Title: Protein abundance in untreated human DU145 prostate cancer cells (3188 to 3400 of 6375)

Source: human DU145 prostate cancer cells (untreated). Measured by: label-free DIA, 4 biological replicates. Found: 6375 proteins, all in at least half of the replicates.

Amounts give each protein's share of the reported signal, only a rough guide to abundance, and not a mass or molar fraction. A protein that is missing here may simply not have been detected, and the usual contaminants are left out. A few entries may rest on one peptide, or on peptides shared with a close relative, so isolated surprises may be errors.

DVL2: 30 ppm; PPP4R2: 30 ppm; UBAP1: 30 ppm; BIN3: 30 ppm; RBM42: 30 ppm; RBM22: 30 ppm; IRF2BPL: 30 ppm; DIAPH3: 30 ppm; GALM: 30 ppm; ATL2: 30 ppm; SMARCC1: 29 ppm; POLR2G: 29 ppm; CLIP2: 29 ppm; GOLGA7: 29 ppm; PIGO: 29 ppm; TMEM179B: 29 ppm; POLR2J/POLR2J2/POLR2J3: 29 ppm; KIF22: 29 ppm; ZFAND6: 29 ppm; NME7: 29 ppm; PAWR: 29 ppm; MRPL44: 29 ppm; GATAD2A: 29 ppm; SEC23B: 29 ppm; ALAD: 29 ppm.
GTF2E1: 29 ppm; STRIP1: 29 ppm; TXLNG: 29 ppm; SELENOT: 29 ppm; URB2: 29 ppm; ATP5MJ: 29 ppm; RANBP10: 29 ppm; SYNRG: 29 ppm; SRSF4: 29 ppm; GPC1: 29 ppm; DTD1: 29 ppm; MRPS35: 29 ppm; NEDD1: 29 ppm; ATP2B1: 29 ppm; TAOK3: 29 ppm; ISCU: 29 ppm; CCDC71L: 29 ppm; IGF2BP3: 29 ppm; ERC1: 29 ppm; PIGU: 29 ppm; LSM14B: 29 ppm; FAM114A1: 29 ppm; MRPL23: 29 ppm; NUP43: 29 ppm; HSBP1: 29 ppm.
MORC3: 29 ppm; SRFBP1: 29 ppm; OXA1L: 29 ppm; GTPBP10: 29 ppm; VAMP7: 29 ppm; ESCO2: 29 ppm; PKN2: 29 ppm; MFGE8: 29 ppm; JUNB: 29 ppm; CPSF1: 29 ppm; WDR33: 29 ppm; NSMCE3: 29 ppm; SPC24: 29 ppm; SDCBP: 29 ppm; ABCC1: 29 ppm; ISCA2: 29 ppm; MGRN1: 29 ppm; MAD1L1: 29 ppm; KIAA1671: 29 ppm; RPP38: 29 ppm; MORF4L1: 29 ppm; PARN: 29 ppm; NGRN: 29 ppm; EIF4E2: 29 ppm; LRRC8A: 28 ppm.
TMF1: 28 ppm; IMP3: 28 ppm; SDHC: 28 ppm; SCAF11: 28 ppm; CAAP1: 28 ppm; AK6: 28 ppm; TTC27: 28 ppm; SEPTIN5: 28 ppm; SLC25A15: 28 ppm; FAHD1: 28 ppm; RAB12: 28 ppm; TBC1D13: 28 ppm; HEATR5A: 28 ppm; ITGB2: 28 ppm; SUMO3: 28 ppm; MEST: 28 ppm; TMTC3: 28 ppm; TRIM11: 28 ppm; PTPRM: 28 ppm; GTPBP3: 28 ppm; ACP2: 28 ppm; UGCG: 28 ppm; CD109: 28 ppm; RRM2B: 28 ppm; ELL: 28 ppm.
EPN2: 28 ppm; PSMG2: 28 ppm; GOLM2: 28 ppm; MDC1: 28 ppm; DENND10: 28 ppm; YTHDC1: 28 ppm; COPS8: 28 ppm; PRPF38A: 28 ppm; EDEM3: 28 ppm; CWC15: 28 ppm; CBR3: 28 ppm; PDF: 28 ppm; PI4K2B: 28 ppm; GINS2: 28 ppm; VPS33A: 28 ppm; PACSIN3: 28 ppm; GATAD2B: 28 ppm; KIAA1217: 28 ppm; GIGYF2: 28 ppm; KCTD9: 28 ppm; GNE: 28 ppm; MAGED2: 28 ppm; UXT: 28 ppm; VAC14: 28 ppm; ERMP1: 28 ppm.
PPP1R2: 28 ppm; PPP1R8: 28 ppm; DLG5: 28 ppm; POLA2: 28 ppm; ASDURF: 28 ppm; NES: 28 ppm; OSBPL3: 28 ppm; TM9SF1: 27 ppm; USP39: 27 ppm; CBL: 27 ppm; STXBP1: 27 ppm; COMMD3: 27 ppm; TEX10: 27 ppm; RBM33: 27 ppm; ARK2N: 27 ppm; UBE3C: 27 ppm; LRP1: 27 ppm; LRWD1: 27 ppm; LANCL2: 27 ppm; TMX4: 27 ppm; ZCCHC8: 27 ppm; RRN3: 27 ppm; SUGP1: 27 ppm; ARHGEF18: 27 ppm; AKR1B10: 27 ppm.
ATG2A: 27 ppm; RAB5IF: 27 ppm; TM7SF2: 27 ppm; CLASP2: 27 ppm; UBA5: 27 ppm; NFKBIA: 27 ppm; NAV1: 27 ppm; RAB32: 27 ppm; NCBP2: 27 ppm; HEBP2: 27 ppm; GRN: 27 ppm; OSBPL8: 27 ppm; PRKAR1B: 27 ppm; UCKL1: 27 ppm; EXOC5: 27 ppm; CASP6: 27 ppm; SARS2: 27 ppm; CC2D1B: 27 ppm; UNC119B: 27 ppm; LTN1: 27 ppm; LRBA: 27 ppm; TMEM245: 27 ppm; ITCH: 27 ppm; NGLY1: 27 ppm; SLC30A9: 27 ppm.
CWC22: 27 ppm; KIF20A: 27 ppm; NIPBL: 27 ppm; NKRF: 27 ppm; FNBP1L: 27 ppm; DNAJC13: 27 ppm; MYO5A: 27 ppm; RABGAP1: 27 ppm; QSOX2: 27 ppm; SMNDC1: 27 ppm; CLDN3: 27 ppm; DCTD: 27 ppm; EHHADH: 27 ppm; TDP2: 27 ppm; ABLIM1: 27 ppm; CA13: 27 ppm; STXBP3: 27 ppm; UFL1: 27 ppm; PRRC2C: 27 ppm; NUP58: 27 ppm; RAD18: 27 ppm; HDAC6: 27 ppm; ADNP: 27 ppm; LMF2: 27 ppm; FAM111A: 26 ppm.
CYBRD1: 26 ppm; MCFD2: 26 ppm; ISY1: 26 ppm; MTIF2: 26 ppm; KIF1C: 26 ppm; SLC30A1: 26 ppm; USP11: 26 ppm; TRAFD1: 26 ppm; IRAK1: 26 ppm; HAUS5: 26 ppm; INTS14: 26 ppm; TP53BP2: 26 ppm; TIA1: 26 ppm.